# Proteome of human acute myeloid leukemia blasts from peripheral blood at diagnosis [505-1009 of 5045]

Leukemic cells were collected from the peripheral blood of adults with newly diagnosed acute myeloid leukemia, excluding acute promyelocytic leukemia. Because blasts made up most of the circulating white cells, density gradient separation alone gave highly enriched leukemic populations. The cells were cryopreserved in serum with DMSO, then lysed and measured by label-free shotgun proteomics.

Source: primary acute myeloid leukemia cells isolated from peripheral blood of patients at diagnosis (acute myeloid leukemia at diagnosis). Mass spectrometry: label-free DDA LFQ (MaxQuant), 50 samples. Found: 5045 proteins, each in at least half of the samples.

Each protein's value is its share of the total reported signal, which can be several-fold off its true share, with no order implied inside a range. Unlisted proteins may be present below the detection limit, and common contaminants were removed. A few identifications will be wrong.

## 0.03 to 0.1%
- ARL6IP5, PRA1 family protein 3
- CORO1C, Coronin-1C
- DDX3X, ATP-dependent RNA helicase DDX3X
- DDX5, Probable ATP-dependent RNA helicase DDX5
- ECHS1, Enoyl-CoA hydratase, mitochondrial
- ELAVL1, ELAV-like protein 1
- ERAP1, Endoplasmic reticulum aminopeptidase 1
- ERLIN1, Erlin-1
- ERP44, Endoplasmic reticulum resident protein 44
- ESD, S-formylglutathione hydrolase
- ETFB, Electron transfer flavoprotein subunit beta
- GSTO1, Glutathione S-transferase omega-1
- HCFC1, Host cell factor 1
- HNRNPH3, Heterogeneous nuclear ribonucleoprotein H3
- MACF1, Microtubule-actin cross-linking factor 1, isoforms 1/2/3/4/5
- MCM2, DNA replication licensing factor MCM2
- NIP7, 60S ribosome subunit biogenesis protein NIP7 homolog
- NIPSNAP3A, Protein NipSnap homolog 3A
- PPA1, Inorganic pyrophosphatase
- RUVBL2, RuvB-like 2
- TMEM43, Transmembrane protein 43
- TSPO, Translocator protein
- USP5, Ubiquitin carboxyl-terminal hydrolase 5
- VARS1, Valine--tRNA ligase

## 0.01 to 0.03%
- ABCE1, ATP-binding cassette sub-family E member 1
- ABHD10, Palmitoyl-protein thioesterase ABHD10, mitochondrial
- ACADM, Medium-chain specific acyl-CoA dehydrogenase, mitochondrial
- ACIN1, Apoptotic chromatin condensation inducer in the nucleus
- ACSL1, Long-chain-fatty-acid--CoA ligase 1
- ACTL6A, Actin-like protein 6A
- ACTR1A, Alpha-centractin
- ADA2, Adenosine deaminase 2
- ADAR, Double-stranded RNA-specific adenosine deaminase
- ADD1, Alpha-adducin
- ADGRE5, Adhesion G protein-coupled receptor E5
- ADH5, Alcohol dehydrogenase class-3
- ADPGK, ADP-dependent glucokinase
- AGPS, Alkyldihydroxyacetonephosphate synthase, peroxisomal
- AHCY, Adenosylhomocysteinase
- AHSA1, Activator of 90 kDa heat shock protein ATPase homolog 1
- AIFM1, Apoptosis-inducing factor 1, mitochondrial
- AK3, GTP:AMP phosphotransferase AK3, mitochondrial
- AKR1A1, Aldo-keto reductase family 1 member A1
- AKR1B1, Aldo-keto reductase family 1 member B1
- AKR7A2, Aflatoxin B1 aldehyde reductase member 2
- ALDH6A1, Methylmalonate-semialdehyde/malonate-semialdehyde dehydrogenase [acylating], mitochondrial
- ALDH9A1, 4-trimethylaminobutyraldehyde dehydrogenase
- ALDOC, Fructose-bisphosphate aldolase C
- ANKLE2, Ankyrin repeat and LEM domain-containing protein 2
- ANP32E, Acidic leucine-rich nuclear phosphoprotein 32 family member E
- AP1B1, AP-1 complex subunit beta-1
- AP2A1, AP-2 complex subunit alpha-1
- APOBR, Apolipoprotein B receptor
- ARCN1, Coatomer subunit delta
- ARHGAP4, Rho GTPase-activating protein 4
- ARHGAP45, Rho GTPase-activating protein 45
- ARHGEF1, Rho guanine nucleotide exchange factor 1
- ARHGEF2, Rho guanine nucleotide exchange factor 2
- ARL8B, ADP-ribosylation factor-like protein 8B
- ARPC3, Actin-related protein 2/3 complex subunit 3
- ARPC5, Actin-related protein 2/3 complex subunit 5
- ARRB1, Beta-arrestin-1
- ASAH1, Acid ceramidase
- ATAD3A, ATPase family AAA domain-containing protein 3A
- ATP1A1, Sodium/potassium-transporting ATPase subunit alpha-1
- ATP2A2, Sarcoplasmic/endoplasmic reticulum calcium ATPase 2
- ATP5MF, ATP synthase F(0) complex subunit f, mitochondrial
- ATP6V1B2, V-type proton ATPase subunit B, brain isoform
- ATP8B4, Probable phospholipid-transporting ATPase IM
- AZU1, Azurocidin
- BANF1, Barrier-to-autointegration factor
- BCLAF1, Bcl-2-associated transcription factor 1
- BIN2, Bridging integrator 2
- BLVRB, Flavin reductase (NADPH)
- BUB3, Mitotic checkpoint protein BUB3
- C1QBP, Complement component 1 Q subcomponent-binding protein, mitochondrial
- CA2, Carbonic anhydrase 2
- CACYBP, Calcyclin-binding protein
- CAPN2, Calpain-2 catalytic subunit
- CAPZA2, F-actin-capping protein subunit alpha-2
- CARS1, Cysteine--tRNA ligase, cytoplasmic
- CASP1, Caspase-1
- CBR1, Carbonyl reductase [NADPH] 1
- CBX5, Chromobox protein homolog 5
- CCAR1, Cell division cycle and apoptosis regulator protein 1
- CD14, Monocyte differentiation antigen CD14
- CD44, CD44 antigen
- CD74, HLA class II histocompatibility antigen gamma chain
- CDC37, Hsp90 co-chaperone Cdc37
- CDC5L, Cell division cycle 5-like protein
- CELF2, CUGBP Elav-like family member 2
- CHCHD3, MICOS complex subunit MIC19
- CLINT1, Clathrin interactor 1
- CLPP, ATP-dependent Clp protease proteolytic subunit, mitochondrial
- CLTA, Clathrin light chain A
- CNDP2, Cytosolic non-specific dipeptidase
- CNN2, Calponin-2
- CNOT1, CCR4-NOT transcription complex subunit 1
- CNOT6L, CCR4-NOT transcription complex subunit 6-like
- CNPY3, Protein canopy homolog 3
- COLGALT1, Procollagen galactosyltransferase 1
- COPE, Coatomer subunit epsilon
- CORO1B, Coronin-1B
- CORO7, Coronin-7
- COX5B, Cytochrome c oxidase subunit 5B, mitochondrial
- COX6A1, Cytochrome c oxidase subunit 6A1, mitochondrial
- COX6B1, Cytochrome c oxidase subunit 6B1
- COX6C, Cytochrome c oxidase subunit 6C
- COX7A2, Cytochrome c oxidase subunit 7A2, mitochondrial
- CPNE1, Copine-1
- CPNE3, Copine-3
- CPPED1, Serine/threonine-protein phosphatase CPPED1
- CPSF6, Cleavage and polyadenylation specificity factor subunit 6
- CPT2, Carnitine O-palmitoyltransferase 2, mitochondrial
- CREG1, Protein CREG1
- CSK, Tyrosine-protein kinase CSK
- CSNK2A1/CSNK2A3, Casein kinase II subunit alpha
- CTBP1, C-terminal-binding protein 1
- CTSA, Lysosomal protective protein
- CTSB, Cathepsin B
- CTSC, Dipeptidyl peptidase 1
- CTSS, Cathepsin S
- CTSZ, Cathepsin Z
- CYC1, Cytochrome c1, heme protein, mitochondrial
- CYCS, Cytochrome c
- CYRIB, CYFIP-related Rac1 interactor B
- DARS1, Aspartate--tRNA ligase, cytoplasmic
- DBNL, Drebrin-like protein
- DCTN1, Dynactin subunit 1
- DCTN2, Dynactin subunit 2
- DDX21, Nucleolar RNA helicase 2
- DDX23, Probable ATP-dependent RNA helicase DDX23
- DDX39A, ATP-dependent RNA helicase DDX39A
- DDX42, ATP-dependent RNA helicase DDX42
- DDX46, Probable ATP-dependent RNA helicase DDX46
- DDX6, Probable ATP-dependent RNA helicase DDX6
- DECR1, 2,4-dienoyl-CoA reductase [(3E)-enoyl-CoA-producing], mitochondrial
- DEFA3, Neutrophil defensin 3
- DHRS7, Dehydrogenase/reductase SDR family member 7
- DLAT, Dihydrolipoyllysine-residue acetyltransferase component of pyruvate dehydrogenase complex, mitochondrial
- DLST, Dihydrolipoyllysine-residue succinyltransferase component of 2-oxoglutarate dehydrogenase complex, mitochondrial
- DNAJC13, DnaJ homolog subfamily C member 13
- DNAJC8, DnaJ homolog subfamily C member 8
- DNM1L, Dynamin-1-like protein
- DNM2, Dynamin-2
- DPP3, Dipeptidyl peptidase 3
- DYNLL2, Dynein light chain 2, cytoplasmic
- ECI1, Enoyl-CoA delta isomerase 1, mitochondrial
- EEF1B2, Elongation factor 1-beta
- EFHD2, EF-hand domain-containing protein D2
- EHD1, EH domain-containing protein 1
- EIF1, Eukaryotic translation initiation factor 1
- EIF2S1, Eukaryotic translation initiation factor 2 subunit 1
- EIF2S3, Eukaryotic translation initiation factor 2 subunit 3
- EIF3C/EIF3CL, Eukaryotic translation initiation factor 3 subunit C
- EIF3D, Eukaryotic translation initiation factor 3 subunit D
- EIF3E, Eukaryotic translation initiation factor 3 subunit E
- EIF3F, Eukaryotic translation initiation factor 3 subunit F
- EIF3H, Eukaryotic translation initiation factor 3 subunit H
- EIF3I, Eukaryotic translation initiation factor 3 subunit I
- EIF3L, Eukaryotic translation initiation factor 3 subunit L
- EIF3M, Eukaryotic translation initiation factor 3 subunit M
- EIF4G1, Eukaryotic translation initiation factor 4 gamma 1
- EIF4H, Eukaryotic translation initiation factor 4H
- EIF6, Eukaryotic translation initiation factor 6
- ELMO1, Engulfment and cell motility protein 1
- ERMP1, Endoplasmic reticulum metallopeptidase 1
- ERO1A, ERO1-like protein alpha
- ETHE1, Persulfide dioxygenase ETHE1, mitochondrial
- EWSR1, RNA-binding protein EWS
- FABP5, Fatty acid-binding protein 5
- FAM98B, Protein FAM98B
- FASN, Fatty acid synthase
- FEN1, Flap endonuclease 1
- FKBP1A, Peptidyl-prolyl cis-trans isomerase FKBP1A
- FKBP3, Peptidyl-prolyl cis-trans isomerase FKBP3
- FKBP4, Peptidyl-prolyl cis-trans isomerase FKBP4
- FLII, Protein flightless-1 homolog
- FMNL1, Formin-like protein 1
- FOXK1, Forkhead box protein K1
- FSCN1, Fascin
- FTH1, Ferritin heavy chain
- G3BP1, Ras GTPase-activating protein-binding protein 1
- GAA, Lysosomal alpha-glucosidase
- GART, Trifunctional purine biosynthetic protein adenosine-3
- GBE1, 1,4-alpha-glucan-branching enzyme
- GCA, Grancalcin
- GCN1, Stalled ribosome sensor GCN1
- GGH, Gamma-glutamyl hydrolase
- GLG1, Golgi apparatus protein 1
- GLOD4, Glyoxalase domain-containing protein 4
- GMFG, Glia maturation factor gamma
- GMPS, GMP synthase [glutamine-hydrolyzing]
- GNS, N-acetylglucosamine-6-sulfatase
- GPD2, Glycerol-3-phosphate dehydrogenase, mitochondrial
- GRB2, Growth factor receptor-bound protein 2
- GRHPR, Glyoxylate reductase/hydroxypyruvate reductase
- GRK2, Beta-adrenergic receptor kinase 1
- GSR, Glutathione reductase, mitochondrial
- GSS, Glutathione synthetase
- GUSB, Beta-glucuronidase
- H2AC21, Histone H2A type 2-B
- HBG2, Hemoglobin subunit gamma-2
- HDAC1, Histone deacetylase 1
- HEXA, Beta-hexosaminidase subunit alpha
- HEXB, Beta-hexosaminidase subunit beta
- HK3, Hexokinase-3
- HLA-DRA, HLA class II histocompatibility antigen, DR alpha chain
- HLA-DRB1, HLA class II histocompatibility antigen, DRB1 beta chain
- HMGA1, High mobility group protein HMG-I/HMG-Y
- HMGN1, Non-histone chromosomal protein HMG-14
- HNRNPH2, Heterogeneous nuclear ribonucleoprotein H2
- HPRT1, Hypoxanthine-guanine phosphoribosyltransferase
- HSD17B11, Estradiol 17-beta-dehydrogenase 11
- HSD17B12, Very-long-chain 3-oxoacyl-CoA reductase
- HSPA6/HSPA7, Heat shock 70 kDa protein 6
- HUWE1, E3 ubiquitin-protein ligase HUWE1
- IARS1, Isoleucine--tRNA ligase, cytoplasmic
- IARS2, Isoleucine--tRNA ligase, mitochondrial
- IDH3A, Isocitrate dehydrogenase [NAD] subunit alpha, mitochondrial
- IFI30, Gamma-interferon-inducible lysosomal thiol reductase
- IGHG1, Immunoglobulin heavy constant gamma 1
- IMPDH2, Inosine-5'-monophosphate dehydrogenase 2
- INPP5D, Phosphatidylinositol 3,4,5-trisphosphate 5-phosphatase 1
- IPO4, Importin-4
- IPO5, Importin-5
- ITGAL, Integrin alpha-L
- IVD, Isovaleryl-CoA dehydrogenase, mitochondrial
- KARS1, Lysine--tRNA ligase
- KCNAB2, Voltage-gated potassium channel subunit beta-2
- KPNA4, Importin subunit alpha-3
- KTN1, Kinectin
- LAMP1, Lysosome-associated membrane glycoprotein 1
- LAMP2, Lysosome-associated membrane glycoprotein 2
- LAMTOR1, Ragulator complex protein LAMTOR1
- LAP3, Cytosol aminopeptidase
- LARS1, Leucine--tRNA ligase, cytoplasmic
- LASP1, LIM and SH3 domain protein 1
- LMAN1, Protein ERGIC-53
- LRRC59, Leucine-rich repeat-containing protein 59
- LRRFIP1, Leucine-rich repeat flightless-interacting protein 1
- LTF, Lactotransferrin
- LUC7L2, Putative RNA-binding protein Luc7-like 2
- LYN, Tyrosine-protein kinase Lyn
- MAGOHB, Protein mago nashi homolog 2
- MAN2B1, Lysosomal alpha-mannosidase
- MAP4, Microtubule-associated protein 4
- MAPK1, Mitogen-activated protein kinase 1
- MAPK14, Mitogen-activated protein kinase 14
- MAPRE1, Microtubule-associated protein RP/EB family member 1
- MAT2A, S-adenosylmethionine synthase isoform type-2
- MBOAT7, Membrane-bound acylglycerophosphatidylinositol O-acyltransferase MBOAT7
- MIF, Macrophage migration inhibitory factor
- MLEC, Malectin
- MOGS, Mannosyl-oligosaccharide glucosidase
- MRE11, Double-strand break repair protein MRE11
- MTA2, Metastasis-associated protein MTA2
- MTCH2, Mitochondrial carrier homolog 2
- MTDH, Protein LYRIC
- MTHFD1, C-1-tetrahydrofolate synthase, cytoplasmic
- MTPN, Myotrophin
- MTREX, Exosome RNA helicase MTR4
- MYBBP1A, Myb-binding protein 1A
- MYCLP1, Putative myc-like protein MYCLP1
- MYO18A, Unconventional myosin-XVIIIa
- NACA, Nascent polypeptide-associated complex subunit alpha, muscle-specific form
- NAGK, N-acetyl-D-glucosamine kinase
- NAMPT, Nicotinamide phosphoribosyltransferase
- NAP1L1, Nucleosome assembly protein 1-like 1
- NAPA, Alpha-soluble NSF attachment protein
- NAPRT, Nicotinate phosphoribosyltransferase
- NARS1, Asparagine--tRNA ligase, cytoplasmic
- NAT10, RNA cytidine acetyltransferase
- NCF1/NCF1B/NCF1C, Neutrophil cytosol factor 1
- NCF2, Neutrophil cytosol factor 2
- NDUFA10, NADH dehydrogenase [ubiquinone] 1 alpha subcomplex subunit 10, mitochondrial
- NDUFA4, Cytochrome c oxidase subunit NDUFA4
- NDUFA9, NADH dehydrogenase [ubiquinone] 1 alpha subcomplex subunit 9, mitochondrial
- NDUFS3, NADH dehydrogenase [ubiquinone] iron-sulfur protein 3, mitochondrial
- NDUFV1, NADH dehydrogenase [ubiquinone] flavoprotein 1, mitochondrial
- NHERF1, Na(+)/H(+) exchange regulatory cofactor NHE-RF1
- NHP2, H/ACA ribonucleoprotein complex subunit 2
- NIPSNAP1, Protein NipSnap homolog 1
- NPC2, NPC intracellular cholesterol transporter 2
- NPEPPS, Puromycin-sensitive aminopeptidase
- NPLOC4, Nuclear protein localization protein 4 homolog
- NRDC, Nardilysin
- NSF, Vesicle-fusing ATPase
- NUCB2, Nucleobindin-2
- NUDT21, Cleavage and polyadenylation specificity factor subunit 5
- NUP155, Nuclear pore complex protein Nup155
- NUP160, Nuclear pore complex protein Nup160
- NUP93, Nuclear pore complex protein Nup93
- OPA1, Dynamin-like GTPase OPA1, mitochondrial
- OSTF1, Osteoclast-stimulating factor 1
- OTUB1, Ubiquitin thioesterase OTUB1
- PABPN1/BCL2L2, Polyadenylate-binding protein 2
- PAFAH1B2, Platelet-activating factor acetylhydrolase IB subunit alpha2
- PAICS, Bifunctional phosphoribosylaminoimidazole carboxylase/phosphoribosylaminoimidazole succinocarboxamide synthetase
- PAK2, Serine/threonine-protein kinase PAK 2
- PAPSS1, Bifunctional 3'-phosphoadenosine 5'-phosphosulfate synthase 1
- PCMT1, Protein-L-isoaspartate(D-aspartate) O-methyltransferase
- PDCD4, Programmed cell death protein 4
- PDCD6, Programmed cell death protein 6
- PDHB, Pyruvate dehydrogenase E1 component subunit beta, mitochondrial
- PDLIM1, PDZ and LIM domain protein 1
- PDS5A, Sister chromatid cohesion protein PDS5 homolog A
- PDS5B, Sister chromatid cohesion protein PDS5 homolog B
- PECAM1, Platelet endothelial cell adhesion molecule
- PFKP, ATP-dependent 6-phosphofructokinase, platelet type
- PGLS, 6-phosphogluconolactonase
- PGM1, Phosphoglucomutase-1
- POLR2A, DNA-directed RNA polymerase II subunit RPB1
- POLR2B, DNA-directed RNA polymerase II subunit RPB2
- PPA2, Inorganic pyrophosphatase 2, mitochondrial
- PPBP, Platelet basic protein
- PPM1H, Protein phosphatase 1H
- PPT1, Palmitoyl-protein thioesterase 1
- PRCP, Lysosomal Pro-X carboxypeptidase
- PRDX4, Peroxiredoxin-4
- PREP, Prolyl endopeptidase
- PRKAR1A, cAMP-dependent protein kinase type I-alpha regulatory subunit
- PRKCB, Protein kinase C beta type
- PRKCD, Protein kinase C delta type
- PRMT1, Protein arginine N-methyltransferase 1
- PRPF6, Pre-mRNA-processing factor 6
- PRRC2A, Protein PRRC2A
- PRTN3, Myeloblastin
- PSIP1, PC4 and SFRS1-interacting protein
- PSMA3, Proteasome subunit alpha type-3
- PSMA4, Proteasome subunit alpha type-4
- PSMA5, Proteasome subunit alpha type-5
- PSMA6, Proteasome subunit alpha type-6
- PSMB1, Proteasome subunit beta type-1
- PSMB2, Proteasome subunit beta type-2
- PSMB8, Proteasome subunit beta type-8
- PSMC1, 26S proteasome regulatory subunit 4
- PSMC2, 26S proteasome regulatory subunit 7
- PSMC3, 26S proteasome regulatory subunit 6A
- PSMC4, 26S proteasome regulatory subunit 6B
- PSMC5, 26S proteasome regulatory subunit 8
- PSMC6, 26S proteasome regulatory subunit 10B
- PSMD1, 26S proteasome non-ATPase regulatory subunit 1
- PSMD11, 26S proteasome non-ATPase regulatory subunit 11
- PSMD2, 26S proteasome non-ATPase regulatory subunit 2
- PSMD3, 26S proteasome non-ATPase regulatory subunit 3
- PSPC1, Paraspeckle component 1
- PTGES3, Prostaglandin E synthase 3
- PYCARD, Apoptosis-associated speck-like protein containing a CARD
- QARS1, Glutamine--tRNA ligase
- RAB10, Ras-related protein Rab-10
- RAB1B/RAB1C, Ras-related protein Rab-1B
- RAB27A, Ras-related protein Rab-27A
- RAB2A, Ras-related protein Rab-2A
- RAB5C, Ras-related protein Rab-5C
- RAB6A, Ras-related protein Rab-6A
- RAD21, Double-strand-break repair protein rad21 homolog
- RAD50, DNA repair protein RAD50
- RANBP1, Ran-specific GTPase-activating protein
- RANBP2, E3 SUMO-protein ligase RanBP2
- RARS1, Arginine--tRNA ligase, cytoplasmic
- RAVER1, Ribonucleoprotein PTB-binding 1
- RBBP7, Histone-binding protein RBBP7
- RBM25, RNA-binding protein 25
- RBM3, RNA-binding protein 3
- RBM39, RNA-binding protein 39
- RBM8A, RNA-binding protein 8A
- RCC1, Regulator of chromosome condensation
- RECQL, ATP-dependent DNA helicase Q1
- RHOG, Rho-related GTP-binding protein RhoG
- RNASE2, Non-secretory ribonuclease
- RNASET2, Ribonuclease T2
- RNPEP, Aminopeptidase B
- RPA2, Replication protein A 32 kDa subunit
- RPA3, Replication protein A 14 kDa subunit
- RPL14, Large ribosomal subunit protein eL14
- RPL18A, Large ribosomal subunit protein eL20
- RPL24, Large ribosomal subunit protein eL24
- RPL28, Large ribosomal subunit protein eL28
- RPL31, Large ribosomal subunit protein eL31
- RPL32, Large ribosomal subunit protein eL32
- RPL34, Large ribosomal subunit protein eL34
- RPL35, Large ribosomal subunit protein uL29
- RPL35A, Large ribosomal subunit protein eL33
- RPL36, Large ribosomal subunit protein eL36
- RPL38, Large ribosomal subunit protein eL38
- RPL6, Large ribosomal subunit protein eL6
- RPS15, Small ribosomal subunit protein uS19
- RPS15A, Small ribosomal subunit protein uS8
- RPS21, Small ribosomal subunit protein eS21
- RPS23, Small ribosomal subunit protein uS12
- RPS24, Small ribosomal subunit protein eS24
- RPS26/RPS26P11, Small ribosomal subunit protein eS26
- RPS28, Small ribosomal subunit protein eS28
- RRBP1, Ribosome-binding protein 1
- RSL1D1, Ribosomal L1 domain-containing protein 1
- RTN3, Reticulon-3
- RTRAF, RNA transcription, translation and transport factor protein
- S100A10, Protein S100-A10
- S100A6, Protein S100-A6
- SACM1L, Phosphatidylinositol-3-phosphatase SAC1
- SAE1, SUMO-activating enzyme subunit 1
- SAR1A, Small COPII coat GTPase SAR1A
- SARNP, SAP domain-containing ribonucleoprotein
- SARS1, Serine--tRNA ligase, cytoplasmic
- SART3, Spliceosome associated factor 3, U4/U6 recycling protein
- SCP2, Sterol carrier protein 2
- SDHB, Succinate dehydrogenase [ubiquinone] iron-sulfur subunit, mitochondrial
- SEC22B, Vesicle-trafficking protein SEC22b
- SEC31A, Protein transport protein Sec31A
- SEC61A1, Protein transport protein Sec61 subunit alpha isoform 1
- SEPTIN2, Septin-2
- SEPTIN7, Septin-7
- SEPTIN9, Septin-9
- SERPINA3, Alpha-1-antichymotrypsin
- SERPINB6, Serpin B6
- SF1, Splicing factor 1
- SFXN3, Sideroflexin-3
- SIPA1, Signal-induced proliferation-associated protein 1
- SLC25A11, Mitochondrial 2-oxoglutarate/malate carrier protein
- SLC25A24, Mitochondrial adenyl nucleotide antiporter SLC25A24
- SLC4A1, Band 3 anion transport protein
- SLC4A2, Anion exchange protein 2
- SMARCA2, SWI/SNF-related matrix-associated actin-dependent regulator of chromatin subfamily A member 2
- SMARCA5, SWI/SNF-related matrix-associated actin-dependent regulator of chromatin subfamily A member 5
- SMARCD2, SWI/SNF-related matrix-associated actin-dependent regulator of chromatin subfamily D member 2
- SMCHD1, Structural maintenance of chromosomes flexible hinge domain-containing protein 1
- SMU1, WD40 repeat-containing protein SMU1
- SNRNP70, U1 small nuclear ribonucleoprotein 70 kDa
- SNRPA, U1 small nuclear ribonucleoprotein A
- SNRPA1, U2 small nuclear ribonucleoprotein A'
- SNRPB/SNRPN, Small nuclear ribonucleoprotein-associated proteins B and B'
- SNRPE, Small nuclear ribonucleoprotein E
- SNU13, NHP2-like protein 1
- SNW1, SNW domain-containing protein 1
- SNX5, Sorting nexin-5
- SP140L, Nuclear body protein SP140-like protein
- SRI, Sorcin
- SRP68, Signal recognition particle subunit SRP68
- SRP72, Signal recognition particle subunit SRP72
- SRP9, Signal recognition particle 9 kDa protein
- SRRM2, Serine/arginine repetitive matrix protein 2
- SRRT, Serrate RNA effector molecule homolog
- SRSF10, Serine/arginine-rich splicing factor 10
- SRSF5, Serine/arginine-rich splicing factor 5
- SRSF6, Serine/arginine-rich splicing factor 6
- SSBP1, Single-stranded DNA-binding protein, mitochondrial
- SSR4, Translocon-associated protein subunit delta
- ST13/ST13P4, Hsc70-interacting protein
- STAB1, Stabilin-1
- STAG2, Cohesin subunit SA-2
- STAM, Signal transducing adapter molecule 1
- STAT3, Signal transducer and activator of transcription 3
- STMN1, Stathmin
- STOM, Stomatin
- STOML2, Stomatin-like protein 2, mitochondrial
- STT3A, Dolichyl-diphosphooligosaccharide--protein glycosyltransferase subunit STT3A
- STT3B, Dolichyl-diphosphooligosaccharide--protein glycosyltransferase subunit STT3B
- STXBP2, Syntaxin-binding protein 2
- SUB1, Activated RNA polymerase II transcriptional coactivator p15
- SUCLA2, Succinate--CoA ligase [ADP-forming] subunit beta, mitochondrial
- SUCLG2, Succinate--CoA ligase [GDP-forming] subunit beta, mitochondrial
- SUMO2, Small ubiquitin-related modifier 2
- SURF4, Surfeit locus protein 4
- SYK, Tyrosine-protein kinase SYK
- TARS1, Threonine--tRNA ligase 1, cytoplasmic
- TBC1D15, TBC1 domain family member 15
- TBXAS1, Thromboxane-A synthase
- TCERG1, Transcription elongation regulator 1
- TES, Testin
- TFAM, Transcription factor A, mitochondrial
- THRAP3, Thyroid hormone receptor-associated protein 3
- TMED10, Transmembrane emp24 domain-containing protein 10
- TMOD3, Tropomodulin-3
- TMT1A, Thiol S-methyltransferase TMT1A
- TMX1, Thioredoxin-related transmembrane protein 1
- TNPO1, Transportin-1
- TOMM70, Mitochondrial import receptor subunit TOM70
- TOR1AIP1, Torsin-1A-interacting protein 1
- TPP2, Tripeptidyl-peptidase 2
- TPT1, Translationally-controlled tumor protein
- TRIM25, E3 ubiquitin/ISG15 ligase TRIM25
- TUBA4A, Tubulin alpha-4A chain
- TXN, Thioredoxin
- TXNRD1, Thioredoxin reductase 1, cytoplasmic
- TYMP, Thymidine phosphorylase
- U2SURP, U2 snRNP-associated SURP motif-containing protein
- UBA2, SUMO-activating enzyme subunit 2
- UBE2I, SUMO-conjugating enzyme UBC9
- UBE2L3, Ubiquitin-conjugating enzyme E2 L3
- UBE2N, Ubiquitin-conjugating enzyme E2 N
- UBTF, Nucleolar transcription factor 1
- UGP2, UTP--glucose-1-phosphate uridylyltransferase
- UPF1, Regulator of nonsense transcripts 1
- UQCRB, Cytochrome b-c1 complex subunit 7
- UQCRFS1/UQCRFS1P1, Cytochrome b-c1 complex subunit Rieske, mitochondrial
- USO1, General vesicular transport factor p115
- USP7, Ubiquitin carboxyl-terminal hydrolase 7
- VAMP8, Vesicle-associated membrane protein 8
- VAPA, Vesicle-associated membrane protein-associated protein A
- VASP, Vasodilator-stimulated phosphoprotein
- VAT1, Synaptic vesicle membrane protein VAT-1 homolog
- VPS16, Vacuolar protein sorting-associated protein 16 homolog
- WARS1, Tryptophan--tRNA ligase, cytoplasmic
- XRN2, 5'-3' exoribonuclease 2